# Flagellar motor switch protein FliN (fliN), Pseudomonas putida

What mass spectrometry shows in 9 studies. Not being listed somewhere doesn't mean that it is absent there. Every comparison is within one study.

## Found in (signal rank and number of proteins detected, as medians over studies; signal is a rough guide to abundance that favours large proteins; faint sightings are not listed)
• cultured cells: rank 980 of 2000 (9 studies, middle half 830 to 1100)

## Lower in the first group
• fleQ deletion vs parent strain [engineered Pseudomonas putida KT2440 strain 2162 cells]: quantified only in parent 2162 (n=4)
• acetate vs glucose as carbon source [Pseudomonas putida KT2440 wild-type strain cultures]: 1.8× (n=3)